Title: mtnB – Methylthioribulose-1-phosphate dehydratase, Bacillus subtilis

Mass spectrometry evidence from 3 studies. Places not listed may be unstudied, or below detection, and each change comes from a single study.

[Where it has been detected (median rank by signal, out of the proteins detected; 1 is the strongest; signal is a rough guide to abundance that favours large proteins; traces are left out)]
* pellicle biofilm; no. 480 of 2500 (1 study)
* cultured cells; no. 640 of 1500 (2 studies, 500 to 780)

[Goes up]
* pellicle biofilm of Bacillus subtilis NCIB 3610; 20 h vs 8 h of biofilm growth: 2.1x (n=3)